Homo sapiens CPA4 Carboxypeptidase A4

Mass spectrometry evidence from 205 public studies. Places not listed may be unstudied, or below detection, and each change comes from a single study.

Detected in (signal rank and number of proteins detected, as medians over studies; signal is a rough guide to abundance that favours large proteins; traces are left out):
sweat | rank 37 of 920 (2 studies, 35 to 39)
stratum corneum | rank 74 of 1800 (2 studies, 48 to 99)
skin epidermis | rank 68 of 240 (1 study)
naive B cells | rank 240 of 1800 (1 study)
organotypic epidermis | rank 480 of 6700 (1 study)
epidermis | rank 160 of 600 (2 studies, 73 to 240)
alveoli | rank 310 of 1400 (1 study)
intracranial artery | rank 170 of 420 (1 study)
inner limiting membrane | rank 250 of 670 (1 study)
small airway | rank 560 of 2600 (1 study)
pancreatic stroma | rank 500 of 2000 (1 study)
glomeruli | rank 250 of 430 (1 study)
gastric tumor stroma | rank 490 of 1500 (1 study)
SNU-423 cells | rank 1000 of 6600 (1 study)
epithelium overlying fibroblastic foci | rank 720 of 2500 (1 study)
EA.hy926 cells | rank 1300 of 7900 (2 studies, 830 to 1800)
Purkinje cells | rank 860 of 3400 (1 study)
gastric tumor tissue | rank 590 of 1500 (1 study)
epiretinal membrane | rank 520 of 1200 (1 study)
PEO1 cells | rank 1200 of 6300 (1 study)
A-498 cells | rank 1400 of 7400 (1 study)
H226 cells | rank 910 of 3100 (1 study)
CHP-212 cells | rank 730 of 1900 (1 study)
glomerulus | rank 800 of 2300 (2 studies, 230 to 1400)
pancreatic stellate cells | rank 1100 of 4200 (1 study)
uterine fluid | rank 860 of 2400 (1 study)
skin | rank 1000 of 3300 (8 studies, middle half 360 to 2000)
N/TERT-1 keratinocytes | rank 1500 of 6900 (1 study)
tubulointerstitium | rank 670 of 1300 (1 study)
honeycomb cyst airway | rank 1200 of 3500 (1 study)
endometrial organoids | rank 640 of 1100 (1 study)
U2OS cells | rank 1500 of 5400 (17 studies, middle half 1300 to 2400)
podocytes | rank 1100 of 2900 (1 study)
exocrine pancreas parenchyma | rank 1000 of 2500 (1 study)
fibroblastic foci | rank 1100 of 2700 (1 study)
nasal secretions | rank 780 of 1400 (1 study)
embryo | rank 760 of 1200 (1 study)
B cells | rank 990 of 2000 (1 study)
amniotic fluid | rank 940 of 1800 (1 study)
skin organoid epidermis | rank 1900 of 7100 (1 study)
breast tumor | rank 1300 of 3200 (2 studies, 720 to 2000)
ES-2 cells | rank 1700 of 4800 (1 study)
kidney tubular epithelial cells | rank 2300 of 9200 (1 study)
urine | rank 1200 of 2300 (1 study)
hTERT RPE-1 cells | rank 2100 of 7100 (3 studies, 1800 to 3100)
IMR-90 cells | rank 2200 of 7500 (1 study)
iPSC-derived astrocytes | rank 2000 of 6100 (2 studies, 1600 to 2400)
epidermis of skin equivalent | rank 1500 of 3700 (1 study)
1321N1 cells | rank 2700 of 11000 (1 study)
BT-20 cells | rank 2000 of 6000 (2 studies, 2000 to 2100)
ocular surface | rank 1100 of 1600 (1 study)
QH cells | rank 1600 of 3500 (1 study)
keratinocytes | rank 1800 of 4400 (2 studies, 1000 to 2600)
bronchial epithelial cells | rank 2000 of 5500 (1 study)
OECM-1 cells | rank 2400 of 6700 (1 study)
type 1 skeletal muscle fibers | rank 1300 of 1900 (1 study)
GAMG cells | rank 2500 of 7000 (2 studies, 2400 to 2600)
BJ fibroblasts | rank 1500 of 2500 (1 study)
valve interstitial cells | rank 2600 of 7600 (1 study)
monocytes | rank 1500 of 2300 (1 study)
1BR3-hTERT cells | rank 2700 of 7400 (1 study)
HFFF2 cells | rank 2600 of 6700 (1 study)
proximal tubular epithelial cells | rank 2600 of 6400 (1 study)
bronchial epithelial cells (Homo sapiens with Severe acute respiratory syndrome-related coronavirus) | rank 2400 of 5400 (1 study)
coronary artery smooth muscle cells | rank 2100 of 4000 (1 study)
WI-38 cells | rank 1700 of 2500 (1 study)
soleus muscle | rank 2000 of 3600 (1 study)
hepatic stellate cells | rank 2700 of 6400 (1 study)
HMC3 cells | rank 3000 of 8100 (2 studies, 2200 to 3800)
HT-1080 cells | rank 2400 of 5000 (5 studies, 2100 to 3300)
HBEC3-KT cells | rank 2300 of 4600 (1 study)
HUVEC | rank 2900 of 6800 (2 studies, 1200 to 4500)
LX-2 cells | rank 3000 of 7300 (2 studies, 2700 to 3200)
Hep3B2.1-7 cells | rank 2900 of 6600 (1 study)
ERα-CALUX cells | rank 2500 of 4700 (1 study)
transplanted colon organoids | rank 2500 of 4700 (1 study)
SCC61 cells | rank 2100 of 3300 (1 study)
MDA-MB-468 cells | rank 3800 of 11000 (1 study)
melanoma | rank 2900 of 6100 (2 studies, 1700 to 4100)
cardiac fibroblasts | rank 2300 of 3900 (1 study)
tear fluid | rank 2100 of 3100 (3 studies, 890 to 2300)
choroid plexus organoids | rank 3000 of 6300 (1 study)
bronchial epithelial cells (Homo sapiens with Severe acute respiratory syndrome coronavirus 2) | rank 2900 of 5400 (1 study)
pancreatic duct-like organoids | rank 2700 of 4200 (1 study)
colon cancer cells | rank 3200 of 6100 (1 study)
head and neck squamous cell carcinoma tumor | rank 4000 of 9200 (1 study)
MCF10A cells | rank 3600 of 7400 (3 studies, 2100 to 5800)
colon goblet cells | rank 3500 of 6800 (1 study)
pancreatic islets | rank 2900 of 4700 (1 study)
MDA-MB-231 cells | rank 3500 of 6200 (3 studies, 2200 to 5000)
pancreas | rank 3300 of 5500 (2 studies, 3100 to 3500)
U-87 MG cells | rank 4000 of 7900 (2 studies, 3900 to 4100)
MRC-5 cells (Homo sapiens with Simian adenovirus Y25 with Severe acute respiratory syndrome coronavirus 2) | rank 3500 of 5900 (1 study)
cancer-associated fibroblasts | rank 3700 of 6400 (1 study)
iPSC-derived endothelial cells | rank 3800 of 6700 (1 study)
HCT116 cells | rank 3900 of 6700 (9 studies, middle half 2600 to 4400)
A375 cells | rank 4100 of 7500 (2 studies, 2200 to 6000)
NCI-H2030 cells | rank 3400 of 5000 (1 study)
retinal pigment epithelium | rank 4100 of 7100 (1 study)
SCaBER cells | rank 3600 of 5400 (1 study)
MRC-5 cells | rank 3800 of 5900 (1 study)
PC-3 cells | rank 4000 of 6400 (3 studies, 2600 to 5900)
LM2 cells | rank 4300 of 7400 (1 study)
glioma stem cells | rank 4300 of 7000 (1 study)
colon organoids | rank 4500 of 7400 (1 study)
K562 cells | rank 4000 of 5800 (1 study)
NCI-H1975 cells | rank 4800 of 7900 (1 study)
cholangiocytes | rank 5000 of 7500 (1 study)
HMy2.C1R cells | rank 5200 of 7700 (1 study)
SK-MEL-147 cells | rank 5400 of 8000 (1 study)

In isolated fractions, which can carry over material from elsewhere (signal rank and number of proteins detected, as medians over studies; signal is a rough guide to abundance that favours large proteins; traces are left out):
HBEC34-KT cells, culture medium | rank 54 of 5000 (1 study)
keratinocytes, culture medium | rank 42 of 1400 (2 studies, 15 to 70)
HUVEC, culture medium | rank 90 of 3100 (1 study)
WI-26 fibroblasts, culture medium | rank 92 of 2000 (1 study)
glioblastoma cells, culture medium | rank 110 of 2400 (1 study)
RPE-1 cells, culture medium | rank 49 of 410 (1 study)
iPSC-derived astrocytes, culture medium | rank 140 of 3100 (1 study)
MDA-MB-468 cells, culture medium | rank 140 of 2400 (1 study)
HPDE H6c7 cells, culture medium | rank 63 of 510 (1 study)
BxPC-3 cells, culture medium | rank 150 of 2600 (1 study)
hBMSC-TERT cells, culture medium | rank 41 of 180 (1 study)
PC-9 cells, culture medium | rank 32 of 110 (1 study)
HBEC3-KT cells, culture medium | rank 73 of 460 (1 study)
bone marrow mesenchymal stromal cells, culture medium | rank 150 of 1900 (1 study)
hTERT-RPE1 cells, culture medium | rank 96 of 540 (1 study)
lung cancer cell lines, culture medium | rank 290 of 4100 (1 study)
MDA-MB-231 cells, culture medium | rank 260 of 2500 (2 studies, 160 to 360)
colorectal cancer organoids, culture medium | rank 330 of 3700 (1 study)
H1975 cells, culture medium | rank 160 of 640 (1 study)
HCT116 cells, culture medium | rank 340 of 2400 (2 studies, 200 to 490)
SW1573 cells, culture medium | rank 220 of 970 (1 study)
fibroblasts, culture medium | rank 300 of 1700 (1 study)
mesenchymal stem cells, culture medium | rank 260 of 950 (1 study)
HNSCC cell lines, culture medium | rank 530 of 3000 (1 study)
skin, amyloid fibril extract | rank 430 of 1900 (1 study)
cancer-associated fibroblasts, culture medium | rank 680 of 4100 (1 study)
U2OS cells, mitochondria | rank 490 of 2100 (1 study)
glioblastoma cells, mitochondria-associated membranes | rank 1000 of 7500 (1 study)
colorectal cancer cell lines, culture medium | rank 780 of 4100 (1 study)
ASC52telo cells, extracellular vesicles | rank 780 of 3700 (1 study)
dental pulp stem cells, culture medium | rank 640 of 2300 (1 study)
nasal epithelial cells, mucus | rank 930 of 4000 (1 study)
PC-3 cells, extracellular vesicles | rank 990 of 3600 (1 study)
IMR-90 cells, soluble fraction | rank 1800 of 7100 (1 study)
A549 cells, late endosomes (Homo sapiens with Influenza A virus) | rank 2000 of 7200 (1 study)

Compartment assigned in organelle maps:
nucleus (UniProt gives secreted) | NCI-H1975 cells, NCI-H2009 cells
endoplasmic reticulum (UniProt gives secreted) | U2OS cells

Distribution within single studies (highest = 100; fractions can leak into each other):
pleura cancer cell lines 100, biliary tract cancer cell lines 34, upper aerodigestive tract cancer cell lines 9, central nervous system cancer cell lines 7, down to lung cancer cell lines 1
BT-549 cells 100, HCC1187 cells 58, SK-BR-3 cells 45, HCC1937 cells 43, down to MCF7 cells 20
BT-20 cells 100, MDA-MB-157 cells 56, HCC38 cells 19, SUM149PT cells 19, down to MCF7 cells 11
MDA-MB-231 cells 100, MDA-MB-468 cells 96, HCC1937 cells 52, BT-549 cells 45, down to HCC2157 cells 31
hepatic stellate cells 100, Kupffer cells 2, hepatocytes 1, liver sinusoidal endothelial cells 1
U2OS cells 100, RPE1 cells 70, HCT116 cells 13, HEK293T cells 5
HLF cells 100, HLE cells 83, PH5CH hepatocytes 17, SNU-182 cells 14, down to SNU-387 cells 5
lung cancer cell lines culture medium 100, cancer-associated fibroblasts culture medium 64, colorectal cancer cell lines culture medium 44, pancreatic cancer cell lines culture medium 30
U2OS cells 100, GAMG cells 67, K562 cells 21, LNCaP cells 4, down to A549 cells 1
HLF cells 100, HLE cells 83, PH5CM-LTb1 cells 25, PH5CH-LTm cells 23, down to SNU-387 cells 5
NCI-H1975 cells culture medium 100, NCI-H1437 cells culture medium 11, NCI-H23 cells culture medium 3
ES-2 cells 100, SK-OV-3 cells 24, OVSAHO cells 21, KURAMOCHI cells 13, down to CaOV3 cells 12

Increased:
ITM2B knockdown vs control, in migrasomes purified from human 786-O renal carcinoma cells: 6× (n=3)
riboflavin-deficient vs 1 µM riboflavin medium, 96 h, in human A375 melanoma cells: 1.8× (n=5)
DZNep vs vehicle, SARS-CoV infected, in primary normal human bronchial epithelial cells (NHBE) grown in culture: 2× (n=6)
DZNep vs vehicle, SARS-CoV-2 infected, in primary normal human bronchial epithelial cells (NHBE) grown in culture: 2× (n=6)
STBD1 siRNA knockdown vs control siRNA, in human clear cell renal cell carcinoma (ccRCC) cell line cells: 8.6× (n=3)
subarachnoid hemorrhage vs control, in cerebrospinal fluid from human patients: 1.6× (n=4)
differentiated cells vs stem cells, in differentiated epithelial cells of human colon organoids grown in vitro vs stem cells of human colon organoids grown in vitro: 1.7× (n=3)
gefitinib-resistant HCC827/GR vs parental HCC827, in human HCC827 lung adenocarcinoma cells: quantified only in GR resistant (n=3)
auxin-induced UPF1 depletion (18 h) vs DMSO, in human HCT116 cells with auxin-inducible degron-tagged UPF1: 1.6× (n=5)
auxin-induced UPF1 depletion (24 h) vs DMSO, in human HCT116 cells with auxin-inducible degron-tagged UPF1: 2.1× (n=4)
PLD3 knockout vs wild type, in human HMC3 microglia cells: 1.9× (n=3)
NCGC-6782 (1 µM, 24 h) vs DMSO, in human HT-1080 cells: 2.3× (n=4)
PHD2 and GSTP1 double knockout vs control, in human HT29 colorectal cancer cells: 5.2× (n=3)
ionizing radiation-induced senescence vs proliferating cells, in human hTERT RPE-1 retinal pigment epithelial cells: 4.9× (n=4)
replicative senescent vs proliferative cells, in human IMR90 lung fibroblasts: 1.7× (n=4)
replicative senescence vs proliferative cells, in human IMR90 lung fibroblasts: 1.9× (n=4)
replicative senescence vs proliferative, in human IMR90 lung fibroblasts: 2× (n=4)
replicative senescence vs proliferative, both treated with 8 uM Bortezomib for 4 h, in human IMR90 lung fibroblasts: 1.9× (n=4)
pro-fibrotic conditions (no bFGF, higher seeding density) vs control (bFGF), in decellularized extracellular matrix deposited by iPSC-derived cardiac fibroblasts: 2.7× (n=3)
iPSC-derived endothelial cells (day 21) vs undifferentiated iPSCs, in human iPSC-derived endothelial cells vs human induced pluripotent stem cells: 3.1× (n=3)
day 17 of differentiation vs day 0, in human induced pluripotent stem cells differentiated into keratinocytes in culture: 2.9× (n=5)
chronic BRAF-inhibitor resistant vs parental, both DMSO-treated, in human K029A melanoma cells: 23× (n=3)
pitavastatin plus GGPP vs pitavastatin alone, in BRAF-inhibitor resistant cells, in human K029A melanoma cells: 2.5× (n=3)
squamous cell carcinoma vs adenocarcinoma, in early-stage non-small cell lung cancer tumours: 1.8× (n=32)
palbociclib (7 days) vs DMSO, in serum-containing medium, in human MDA-MB-231 breast cancer cells: 7× (n=2)
palbociclib (7 days) vs DMSO, serum-free medium for the last 24 h, in human MDA-MB-231 breast cancer cells: 6.7× (n=3)
palbociclib (7 days) vs DMSO, in serum-free culture medium of human MDA-MB-231 breast cancer cells: 3.3× (n=3)
WEHI-092 (10 µM, 24 h) vs DMSO, in human MDA-MB-231 breast cancer cells: 1.7× (n=5)
WEHI-092 (24 h) vs DMSO, in human MDA-MB-231 breast cancer cells: 1.7× (n=5)
doxycycline-induced EWSR1-FLI1 knockdown vs untreated, in human MHH-ES-1 Ewing sarcoma cells with doxycycline-inducible EWSR1-FLI1 shRNA: 4.4× (n=3)
TGFb1 (20 ng/ml, 5 h) vs untreated, both with control siRNA, in conditioned medium of immortalized Duchenne muscular dystrophy human myotubes: 11× (n=3)
TGFb1 (20 ng/ml, 5 h) vs untreated, both with SETDB1 knockdown, in conditioned medium of immortalized Duchenne muscular dystrophy human myotubes: 14× (n=3)
hypoxia (1% O2, 24 h) vs normoxia (20% O2, 24 h), in primary proximal tubular epithelial cells cultured from human kidney: 1.3× (n=3)
JNJ-64619178 plus indisulam (96 h) vs DMSO, in human PSN1 pancreatic cancer cells: 2.2× (n=8)
12 h after enzymatic dissociation vs undissociated monolayer, in human induced pluripotent stem cell-derived retinal pigment epithelium monolayers: 1.4× (n=3)
48 h after enzymatic dissociation vs undissociated monolayer, in human induced pluripotent stem cell-derived retinal pigment epithelium monolayers: 3.1× (n=3)
palbociclib alone (enlarged) vs palbociclib plus Torin1 for 6 days, in human RPE1 cells arrested in G1 with palbociclib: 5× (n=3)
enlarged cells vs contact-inhibited cells, both in palbociclib for 6 days, in human RPE1 cells arrested in G1 with palbociclib: 1.8× (n=3)
abrocitinib 4 weeks vs before treatment, lesional skin, in skin tape strips from adults with moderate-to-severe atopic dermatitis, abrocitinib arm: 2.4× (n=11)
MZ1-resistant vs parental, in human SUM159 breast cancer cells: 20× (n=4)
TBXT-inhibiting DARPin D4 vs control DARPin E3_5, both with non-targeting sgRNA, in human UM-Chor1 chordoma cells expressing Cas9: 1.9× (n=3)
aging vs control, in human WI-38 fibroblast cells: 3.4×

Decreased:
HSL siRNA knockdown vs control GFP siRNA, in conditioned medium of human adipocytes differentiated in culture from adipose-derived stem cells: 2.1× (n=8)
LPS (24 h) vs untreated, in differentiated polarized monolayers of human ARPE-19 cells: 2.5× (n=3)
SARS-CoV-2 infection vs mock, both vehicle-treated, in primary normal human bronchial epithelial cells (NHBE) grown in culture: 2.1× (n=6)
Plasmax vs DMEM culture medium, in human CRL-1620 brain cancer cells: 2.6× (n=3)
Plasmax vs EMEM culture medium, in human CRL-1620 brain cancer cells: 1.9× (n=3)
covalent PIN1 inhibitor CL41 vs DMSO, in cultured human cells: 1.5× (n=2)
covalent PIN1 inhibitor CL71 vs DMSO, in cultured human cells: 2× (n=2)
covalent PIN1 inhibitor CL74 vs DMSO, in cultured human cells: 1.4× (n=2)
Torin plus CK2 inhibitor vs Torin alone, in cultured human cells (FamC set): 1.8× (n=4)
Torin plus ATR inhibitor vs Torin alone, in cultured human cells (FamC set): 1.6× (n=4)
Torin plus ATR inhibitor vs Torin alone, in cultured human cells (FamB set): 2.4× (n=4)
EGFR L858R vs GFP, both with wild-type p53, in serum-free conditioned medium of human HBEC3-KT bronchial epithelial cells: 1.8× (n=3)
EGFR L858R with dominant-negative p53 C-terminal fragment vs GFP with wild-type p53, in serum-free conditioned medium of human HBEC3-KT bronchial epithelial cells: 1.4× (n=3)
narciclasine (24 h) vs DMSO, in human HMC3 microglial cells: 4.9× (n=3)
Torin2 (24 h) vs DMSO, in human HMC3 microglial cells: 4.9× (n=3)
miR-940 overexpression vs control pre-miR transfection, in human HT-1080 fibrosarcoma cells: 7.6× (n=4)
hydrogen peroxide (2 h, lysed 24 h later) vs untreated, in proliferative early-passage human IMR90 lung fibroblasts: 1.5× (n=3)
pitavastatin (24 h) vs DMSO, in BRAF-inhibitor resistant cells, in human K029A melanoma cells: 2.3× (n=3)
TGF-β1 (48 h) vs untreated, in culture medium of human kidney PDGFRβ+ mesenchymal cells: 2.8× (n=3)
TGF-β1 (72 h) vs untreated, in culture medium of human kidney PDGFRβ+ mesenchymal cells: 2.7× (n=3)
TGF-β1 (96 h) vs untreated, in culture medium of human kidney PDGFRβ+ mesenchymal cells: 2.6× (n=3)
TGF-β for 48 h (samples labelled tgfb_1ug) vs untreated, in primary human kidney proximal tubular epithelial cells (hTECs) expanded in culture: 1.6× (n=3)
TGF-β for 48 h (samples labelled tgfb_2ug) vs untreated, in primary human kidney proximal tubular epithelial cells (hTECs) expanded in culture: 1.6× (n=3)
TR-57 (150 nM, 48 h) vs DMSO vehicle, in human MDA-MB-231 triple-negative breast cancer cells: 3× (n=11)
GRASP55 knockout vs wild type, in secreted proteins in culture medium of human WI-26 fibroblasts: 1.5× (n=4)

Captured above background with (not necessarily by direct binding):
CD9-TurboID vs cytosolic TurboID, 30 min biotin, in streptavidin pull-downs of biotinylated proteins from CD9-knockout human A549 lung epithelial cells: quantified only in CD9 uninfected 30 min (n=3)

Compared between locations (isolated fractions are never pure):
amniotic mesenchymal stem cell medium vs amniotic epithelial cell medium, in Homo sapiens culture medium: quantified only in hAMSC medium (n=3)
immune-enriched vs tumor-enriched cellular neighborhood, in archival FFPE triple-negative breast cancer tissue, laser-microdissected cellular neighborhoods: 3.1× higher (n=4)
fibroblastic foci vs IPF alveoli, in laser-capture microdissected formalin-fixed lung tissue from humans: 2.8× lower (n=12)
hepatic stellate cells vs hepatocytes, in Homo sapiens: 84× higher (n=3)
HLE cells vs PH5CH hepatocytes, in Homo sapiens: 5× higher (n=3)
extracellular vesicle fraction vs soluble factor fraction, in serum-free conditioned medium of human MRC5 lung fibroblasts: 3.5× lower (n=5)
PC3 vs 22RV1 cells, both vehicle controls in full medium, in Homo sapiens: 8.3× lower (n=2)